**MKK2 MAP kinase kinase MKK2/SSP33 in Saccharomyces cerevisiae**

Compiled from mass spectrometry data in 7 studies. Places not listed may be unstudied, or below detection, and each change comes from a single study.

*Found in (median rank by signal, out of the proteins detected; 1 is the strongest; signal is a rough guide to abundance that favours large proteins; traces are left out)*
• cultured cells | rank 2300 of 3800 (3 studies, 2100 to 2700)

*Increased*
• wild-type Saccharomyces cerevisiae cells grown in SCD medium | rpn4 deletion vs wild type, both untreated | 1.8× (n=4)

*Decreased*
• clarified lysate of Saccharomyces cerevisiae BY4742 cells from log-phase culture | desiccated and rehydrated soluble fraction vs total lysate | 2× (n=3)

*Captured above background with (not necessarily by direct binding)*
• GFP-Trap pull-downs from baker's yeast cells | Pwp2-GFP pull-down vs GFP alone, both with empty vector | 2.2× (n=4)

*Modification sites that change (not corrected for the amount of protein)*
• S131 phosphorylation (P32491): Saccharomyces cerevisiae wild-type cells grown in synthetic dextrose complete medium | nitrogen starvation vs exponential growth, wild type | 3.5× lower (n=6)
• S132 phosphorylation (P32491): Saccharomyces cerevisiae wild-type cells grown in synthetic dextrose complete medium | nitrogen starvation vs exponential growth, wild type | 3.1× lower (n=6)